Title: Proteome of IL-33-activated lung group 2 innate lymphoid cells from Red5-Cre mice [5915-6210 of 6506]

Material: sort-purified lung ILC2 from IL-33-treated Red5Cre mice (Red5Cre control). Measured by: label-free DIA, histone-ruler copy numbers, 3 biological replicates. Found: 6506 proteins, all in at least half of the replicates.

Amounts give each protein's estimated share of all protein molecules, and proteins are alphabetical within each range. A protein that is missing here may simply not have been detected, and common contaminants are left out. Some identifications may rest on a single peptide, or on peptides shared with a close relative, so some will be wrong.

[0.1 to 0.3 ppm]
Gene name	Accession	Protein
Acad11	Q80XL6	Acyl-CoA dehydrogenase family member 11
Alg6	Q3TAE8	Dolichyl pyrophosphate Man9GlcNAc2 alpha-1,3-glucosyltransferase
Ap5b1	Q3TAP4	AP-5 complex subunit beta-1
Ap5z1	Q3U829	AP-5 complex subunit zeta-1
Arhgap10	Q6Y5D8	Rho GTPase-activating protein 10
Asxl2	Q8BZ32	Putative Polycomb group protein ASXL2
Azi2	Q9QYP6	5-azacytidine-induced protein 2
B3galt4	Q9Z0F0	Beta-1,3-galactosyltransferase 4
Bfar	Q8R079	Bifunctional apoptosis regulator
Ca1	P13634	Carbonic anhydrase 1
Ccnd2	P30280	G1/S-specific cyclin-D2
Cdc42ep1	Q91W92	Cdc42 effector protein 1
Cdhr4	H3BJZ2	Cadherin-related family member 4
Cdk10	Q3UMM4	Cyclin-dependent kinase 10
Cenpn	Q9CZW2	Centromere protein N
Cep120	Q7TSG1	Centrosomal protein of 120 kDa
Cfap410	Q8C6G1	Cilia- and flagella-associated protein 410
Cgrrf1	Q8BMJ7	Cell growth regulator with RING finger domain protein 1
Chfr	Q810L3	E3 ubiquitin-protein ligase CHFR
Chmp2b	Q8BJF9	Charged multivesicular body protein 2b
Chst2	Q80WV3	Carbohydrate sulfotransferase 2
Cir1	Q9DA19	Corepressor interacting with RBPJ 1
Ckmt2	Q6P8J7	Creatine kinase S-type, mitochondrial
Col2a1	P28481	Collagen alpha-1(II) chain
Col4a3	Q9QZS0	Collagen alpha-3(IV) chain
Cpd	O89001	Carboxypeptidase D
Cpne2	P59108	Copine-2
Daglb	Q91WC9	Diacylglycerol lipase-beta
Dapk3	O54784	Death-associated protein kinase 3
Dennd4a	E9Q8V6	DENN/MADD domain-containing 4A
Dhps	Q3TXU5	Deoxyhypusine synthase
Dhx33	Q80VY9	ATP-dependent RNA helicase DHX33
Dhx34	Q9DBV3	Probable ATP-dependent RNA helicase DHX34
Dpep1	P31428	Dipeptidase 1
Dsp	E9Q557	Desmoplakin
Dst	Q91ZU6	Dystonin
Dusp11	Q6NXK5	RNA/RNP complex-1-interacting phosphatase
Dusp3	Q9D7X3	Dual specificity protein phosphatase 3
Eapp	Q5BU09	E2F-associated phosphoprotein
Elane	Q3UP87	Neutrophil elastase
Eln	P54320	Elastin
Epc2	Q8C0I4	Enhancer of polycomb homolog 2
Fam151b	D3YUE4	Protein FAM151B
Fam193b	Q3U2K0	Protein FAM193B
Fam91a1	Q3UVG3	Protein FAM91A1
Fastkd5	Q7TMV3	FAST kinase domain-containing protein 5, mitochondrial
Fes	P16879	Tyrosine-protein kinase Fes/Fps
Fmo5	P97872	Flavin-containing monooxygenase 5
Foxj3	Q8BUR3	Forkhead box protein J3
Gon4l	Q9DB00	GON-4-like protein
Gpam	Q61586	Glycerol-3-phosphate acyltransferase 1, mitochondrial
Gpn2	Q8VEJ1	GPN-loop GTPase 2
Gstm2	P15626	Glutathione S-transferase Mu 2
Hdac10	Q6P3E7	Polyamine deacetylase HDAC10
Hdhd3	Q9CYW4	Haloacid dehalogenase-like hydrolase domain-containing protein 3
Hectd4	E9Q2E4	HECT domain E3 ubiquitin protein ligase 4
Hps5	P59438	BLOC-2 complex member HPS5
Iap	P03975	IgE-binding protein
Il18r1	Q61098	Interleukin-18 receptor 1
Iqsec1	Q8R0S2	IQ motif and SEC7 domain-containing protein 1
Ireb2	Q811J3	Iron-responsive element-binding protein 2
Jak2	Q62120	Tyrosine-protein kinase JAK2
Jmjd1c	Q69ZK6	Probable JmjC domain-containing histone demethylation protein 2C
Kctd9	Q80UN1	BTB/POZ domain-containing protein KCTD9
Kif11	Q6P9P6	Kinesin-like protein KIF11
Kif1b	Q60575	Kinesin-like protein KIF1B
Kmt2d	Q6PDK2	Histone-lysine N-methyltransferase 2D
Lamb1	P02469	Laminin subunit beta-1
Lamc2	Q61092	Laminin subunit gamma-2
Lman2l	P59481	VIP36-like protein
Lrrc14	Q8VC16	Leucine-rich repeat-containing protein 14
Lrrc8a	Q80WG5	Volume-regulated anion channel subunit LRRC8A
Ly75	Q60767	Lymphocyte antigen 75
Macrod1	Q922B1	ADP-ribose glycohydrolase MACROD1
Mars2	Q499X9	Methionine--tRNA ligase, mitochondrial
Matk	P41242	Megakaryocyte-associated tyrosine-protein kinase
Mettl2	Q8BMK1	tRNA N(3)-cytidine methyltransferase METTL2
Mmaa	Q8C7H1	Methylmalonic aciduria type A homolog, mitochondrial
Mnt	O08789	Max-binding protein MNT
Mprip	P97434	Myosin phosphatase Rho-interacting protein
Mrs2	Q5NCE8	Magnesium transporter MRS2 homolog, mitochondrial
Msl3	Q9WVG9	MSL complex subunit 3
Mus81	Q91ZJ0	Structure-specific endonuclease subunit MUS81
Myo1b	P46735	Unconventional myosin-Ib
N4bp2l2	Q8JZS6	NEDD4-binding protein 2-like 2
Ncoa7	Q6DFV7	Nuclear receptor coactivator 7
Nek6	Q9ES70	Serine/threonine-protein kinase Nek6
Nfx1	B1AY10	Transcriptional repressor NF-X1
Nsd1	O88491	Histone-lysine N-methyltransferase, H3 lysine-36 specific
Osbpl6	Q8BXR9	Oxysterol-binding protein-related protein 6
Otud5	Q3U2S4	OTU domain-containing protein 5
Peds1	Q99LQ7	Plasmanylethanolamine desaturase 1
Pigo	Q9JJI6	GPI ethanolamine phosphate transferase 3, catalytic subunit
Pip5k1a	P70182	Phosphatidylinositol 4-phosphate 5-kinase type-1 alpha
Plek	Q9JHK5	Pleckstrin
Podxl	Q9R0M4	Podocalyxin
Poglut3	G5E897	Protein O-glucosyltransferase 3
Prdm10	Q3UTQ7	PR domain zinc finger protein 10
Psen1	P49769	Presenilin-1
Ptgr1	Q91YR9	Prostaglandin reductase 1
Pzp	Q61838	Pregnancy zone protein
Rad54l2	Q99NG0	Helicase ARIP4
Rrm2b	Q6PEE3	Ribonucleoside-diphosphate reductase subunit M2 B
Samd9l	Q69Z37	Sterile alpha motif domain-containing protein 9-like
Sbno2	Q7TNB8	Protein strawberry notch homolog 2
Sdf4	Q61112	45 kDa calcium-binding protein
Setx	A2AKX3	Probable helicase senataxin
Sftpb	P50405	Pulmonary surfactant-associated protein B
Slc15a4	Q91W98	Solute carrier family 15 member 4
Slc20a1	Q61609	Sodium-dependent phosphate transporter 1
Slc30a6	Q8BJM5	Zinc transporter 6
Slc38a7	Q8BWH0	Sodium-coupled neutral amino acid transporter 7
Slc39a10	Q6P5F6	Zinc transporter ZIP10
Slc4a2	P13808	Anion exchange protein 2
Slc9a9	Q8BZ00	Sodium/hydrogen exchanger 9
Slco2a1	Q9EPT5	Solute carrier organic anion transporter family member 2A1
Slx4	Q6P1D7	Structure-specific endonuclease subunit SLX4
Smg7	Q5RJH6	Nonsense-mediated mRNA decay factor SMG7
Sord	Q64442	Sorbitol dehydrogenase
Sp140	Q6NSQ5	Sp140 nuclear body protein
Ssh1	Q76I79	Protein phosphatase Slingshot homolog 1
Stambpl1	Q76N33	AMSH-like protease
Stard4	Q99JV5	StAR-related lipid transfer protein 4
Stk11ip	Q3TAA7	Serine/threonine-protein kinase 11-interacting protein
Sufu	Q9Z0P7	Suppressor of fused homolog
Tfpt	Q3U1J1	TCF3 fusion partner homolog
Tinagl1	Q99JR5	Tubulointerstitial nephritis antigen-like
Tmem71	Q149F5	Transmembrane protein 71
Tmf1	B9EKI3	TATA element modulatory factor
Tonsl	Q6NZL6	Tonsoku-like protein
Topbp1	Q6ZQF0	DNA topoisomerase 2-binding protein 1
Trio	Q0KL02	Triple functional domain protein
Trmt44	Q9D2Q2	Probable tRNA (uracil-O(2)-)-methyltransferase
Tubgcp6	G5E8P0	Gamma-tubulin complex component 6
Ubxn8	Q9QZ49	UBX domain-containing protein 8
Unc93b1	Q8VCW4	Protein unc-93 homolog B1
Unkl	Q5FWH2	Putative E3 ubiquitin-protein ligase UNKL
Wdr7	Q920I9	WD repeat-containing protein 7
Wdtc1	Q80ZK9	WD and tetratricopeptide repeats protein 1
Zbtb14	Q08376	Zinc finger and BTB domain-containing protein 14
Zcchc7	B1AX39	Zinc finger CCHC domain-containing protein 7
Zdbf2	Q5SS00	DBF4-type zinc finger-containing protein 2 homolog
Zfp41	Q02526	Zinc finger protein 41
Zfp809	G3X9G7	Zinc finger protein 809
Zfyve16	Q80U44	Zinc finger FYVE domain-containing protein 16
Znf771	Q8BJ90	Zinc finger protein 771
Znrd2	P56873	Protein ZNRD2
Zswim8	Q3UHH1	Zinc finger SWIM domain-containing protein 8

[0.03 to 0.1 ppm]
Gene	Accession	Name
Abhd4	Q8VD66	(Lyso)-N-acylphosphatidylethanolamine lipase
Ace	P09470	Angiotensin-converting enzyme
Adarb1	Q91ZS8	Double-stranded RNA-specific editase 1
Adnp2	Q8CHC8	Activity-dependent neuroprotector homeobox protein 2
Akap1	O08715	A-kinase anchor protein 1, mitochondrial
Akap11	E9Q777	A kinase (PRKA) anchor protein 11
Aktip	Q64362	AKT-interacting protein
Amy1	P00687	Alpha-amylase 1
Ankib1	Q6ZPS6	Ankyrin repeat and IBR domain-containing protein 1
Ankrd11	E9Q4F7	Ankyrin repeat domain-containing protein 11
Apob	E9Q414	Apolipoprotein B-100
Arel1	Q8CHG5	Apoptosis-resistant E3 ubiquitin protein ligase 1
Arid4b	A2CG63	AT-rich interactive domain-containing protein 4B
Atg13	Q91YI1	Autophagy-related protein 13
Atg14	Q8CDJ3	Beclin 1-associated autophagy-related key regulator
Atp9b	P98195	Probable phospholipid-transporting ATPase IIB
Bcam	Q9R069	Basal cell adhesion molecule
Bcl9l	Q67FY2	B-cell CLL/lymphoma 9-like protein
Bclaf3	A2AG58	BCLAF1 and THRAP3 family member 3
Brwd1	Q921C3	Bromodomain and WD repeat-containing protein 1
Cables2	Q8K3M5	CDK5 and ABL1 enzyme substrate 2
Ccdc28a	G3UX80	Coiled-coil domain-containing 28A
Ccdc61	Q3UJV1	Centrosomal protein CCDC61
Cd27	P41272	CD27 antigen
Cd79b	P15530	B-cell antigen receptor complex-associated protein beta chain
Cenpi	Q8K1K4	Centromere protein I
Cep350	E9Q309	Centrosome-associated protein 350
Chd7	A2AJK6	Chromodomain-helicase-DNA-binding protein 7
Clasrp	Q8CFC7	CLK4-associating serine/arginine rich protein
Clcn7	O70496	H(+)/Cl(-) exchange transporter 7
Cpn1	Q9JJN5	Carboxypeptidase N catalytic chain
Crocc	Q8CJ40	Rootletin
Cyp2b10	P12791	Cytochrome P450 2B10
Eepd1	Q3TGW2	Endonuclease/exonuclease/phosphatase family domain-containing protein 1
Etv3	Q8R4Z4	ETS translocation variant 3
F13a1	Q8BH61	Coagulation factor XIII A chain
Fam185a	Q7TPD2	Protein FAM185A
Fam193a	Q8CGI1	Protein FAM193A
Fbxo33	Q8VE08	F-box only protein 33
Fos	P01101	Protein c-Fos
Foxn3	Q499D0	Forkhead box protein N3
Foxred1	Q3TQB2	FAD-dependent oxidoreductase domain-containing protein 1
Fpgs	P48760	Folylpolyglutamate synthase, mitochondrial
Galnt10	Q6P9S7	Polypeptide N-acetylgalactosaminyltransferase 10
Gan	Q8CA72	Gigaxonin
Gps2	Q921N8	G protein pathway suppressor 2
Gsta3	P30115	Glutathione S-transferase A3
Gstcd	Q5RL51	Glutathione S-transferase C-terminal domain-containing protein
Gzma	P11032	Granzyme A
Hdac7	Q8C2B3	Histone deacetylase 7
Heca	Q3V1N5	Hdc homolog, cell cycle regulator
Herc1	E9PZP8	HECT and RLD domain-containing E3 ubiquitin protein ligase family member 1
Herc2	Q4U2R1	E3 ubiquitin-protein ligase HERC2
Hmces	Q8R1M0	Abasic site processing protein HMCES
Hspa12b	Q9CZJ2	Heat shock 70 kDa protein 12B
Inhca	Q9DBD0	Inhibitor of carbonic anhydrase
Ip6k1	Q6PD10	Inositol hexakisphosphate kinase 1
Ipo13	Q8K0C1	Importin-13
Irak2	Q8CFA1	Interleukin-1 receptor-associated kinase-like 2
Itpripl1	A2ASA8	Inositol 1,4,5-trisphosphate receptor-interacting protein-like 1
Katnal1	Q8K0T4	Katanin p60 ATPase-containing subunit A-like 1
Kiaa0319l	Q8K135	Dyslexia-associated protein KIAA0319-like protein
Klf3	Q60980	Krueppel-like factor 3
Larp1b	A0A0A6YWC2	La ribonucleoprotein domain family, member 1B
Leprotl1	Q9CQ74	Leptin receptor overlapping transcript-like 1
Llgl2	Q3TJ91	LLGL scribble cell polarity complex component 2
Ly6g5b	Q8K1T4	Lymphocyte antigen 6 complex locus protein G5b
Mapk11	Q9WUI1	Mitogen-activated protein kinase 11
Mapkap1	Q8BKH7	Target of rapamycin complex 2 subunit MAPKAP1
Mbnl3	Q8R003	Muscleblind-like protein 3
Mbtd1	Q6P5G3	MBT domain-containing protein 1
Med13	Q5SWW4	Mediator of RNA polymerase II transcription subunit 13
Mlxip	Q2VPU4	MLX-interacting protein
Myh4	Q5SX39	Myosin-4
Ncoa1	P70365	Nuclear receptor coactivator 1
Nin	Q61043	Ninein
Nlrc5	C3VPR6	Protein NLRC5
Nprl3	Q8VIJ8	GATOR1 complex protein NPRL3
Nr2c1	Q505F1	Nuclear receptor subfamily 2 group C member 1
Nsun6	Q7TS68	tRNA (cytosine(72)-C(5))-methyltransferase NSUN6
Nusap1	Q9ERH4	Nucleolar and spindle-associated protein 1
Pacsin1	Q61644	Protein kinase C and casein kinase substrate in neurons protein 1
Patz1	Q5NBY9	POZ (BTB) and AT hook-containing zinc finger 1
Pde7a	P70453	High affinity 3',5'-cyclic-AMP phosphodiesterase 7A
Phkb	Q7TSH2	Phosphorylase b kinase regulatory subunit beta
Pigm	Q8C2R7	GPI alpha-1,4-mannosyltransferase I, catalytic subunit
Pip4p1	Q3TWL2	Type 1 phosphatidylinositol 4,5-bisphosphate 4-phosphatase
Plod2	Q9R0B9	Procollagen-lysine,2-oxoglutarate 5-dioxygenase 2
Polr3d	Q91WD1	DNA-directed RNA polymerase III subunit RPC4
Prodh	Q9WU79	Proline dehydrogenase 1, mitochondrial
Ptpn12	P35831	Tyrosine-protein phosphatase non-receptor type 12
Ptrh1	Q8BW00	Probable peptidyl-tRNA hydrolase
Pwwp2a	Q69Z61	PWWP domain-containing protein 2A
Q99KU6	Q99KU6	Bombesin receptor-activated protein C6orf89 homolog
Rad51d	O55230	DNA repair protein RAD51 homolog 4
Rassf7	Q9DD19	Ras association domain-containing protein 7
Rc3h1	Q4VGL6	Roquin-1
Rlim	Q9WTV7	E3 ubiquitin-protein ligase RLIM
Rnf169	E9Q7F2	E3 ubiquitin-protein ligase RNF169
Rpap2	Q8VC34	Putative RNA polymerase II subunit B1 CTD phosphatase Rpap2
Rras2	P62071	Ras-related protein R-Ras2
Rusc1	Q8BG26	AP-4 complex accessory subunit RUSC1
Rxra	P28700	Retinoic acid receptor RXR-alpha
S1pr4	Q9Z0L1	Sphingosine 1-phosphate receptor 4
Selenoi	Q80TA1	Ethanolaminephosphotransferase 1
Slc12a6	Q924N4	Solute carrier family 12 member 6
Slc23a2	Q9EPR4	Solute carrier family 23 member 2
Slc27a6	E9Q9W4	Long-chain fatty acid transport protein 6
Slc36a1	Q8K4D3	Proton-coupled amino acid transporter 1
Slc7a8	Q9QXW9	Large neutral amino acids transporter small subunit 2
Spata2l	Q8BNN1	Spermatogenesis-associated protein 2-like protein
Spryd3	E9Q9B3	SPRY domain-containing 3
Ssh2	Q5SW75	Protein phosphatase Slingshot homolog 2
Stab2	Q8R4U0	Stabilin-2
Stard3	Q61542	StAR-related lipid transfer protein 3
Stx17	Q9D0I4	Syntaxin-17
Syne2	Q6ZWQ0	Nesprin-2
Tet2	Q4JK59	Methylcytosine dioxygenase TET2
Tex2	Q6ZPJ0	Testis-expressed protein 2
Thumpd2	Q9CZB3	U6 snRNA (guanine-N(2))-methyltransferase THUMPD2
Tjap1	Q9DCD5	Tight junction-associated protein 1
Tlcd2	Q8VC26	TLC domain-containing protein 2
Tle1/Tle4	Q62440	Transducin-like enhancer protein 1
Tm6sf1	P58749	Transmembrane 6 superfamily member 1
Tmem143	Q8VD26	Transmembrane protein 143
Tmem175	Q9CXY1	Endosomal/lysosomal proton channel TMEM175
Tmem208	Q9CR96	Transmembrane protein 208
Tmem237	Q3V0J1	Transmembrane protein 237
Tmem63a	Q91YT8	Mechanosensitive cation channel TMEM63A
Trim27	Q62158	Zinc finger protein RFP
Tsc1	Q9EP53	Hamartin
Ttf1	Q62187	Transcription termination factor 1
Tubgcp5	Q8BKN5	Gamma-tubulin complex component 5
Uevld	Q3U1V6	Ubiquitin-conjugating enzyme E2 variant 3
Urgcp	Q5NCI0	Up-regulator of cell proliferation
Usp30	Q3UN04	Ubiquitin carboxyl-terminal hydrolase 30
Vma12	Q5SYH2	Vacuolar ATPase assembly protein VMA12
Wdr47	Q8CGF6	WD repeat-containing protein 47
Zbtb11	G5E8B9	Zinc finger and BTB domain-containing protein 11
Zbtb33	Q8BN78	Transcriptional regulator Kaiso
Zc3h8	Q9JJ48	Zinc finger CCCH domain-containing protein 8
Zdhhc5	Q8VDZ4	Palmitoyltransferase ZDHHC5
Zeb2	Q9R0G7	Zinc finger E-box-binding homeobox 2
Zfyve27	Q3TXX3	Protrudin
Zhx1	P70121	Zinc fingers and homeoboxes protein 1
Zmat3	O54836	Zinc finger matrin-type protein 3
Znf281	Q99LI5	Zinc finger protein 281
Znf451	Q8C0P7	E3 SUMO-protein ligase ZNF451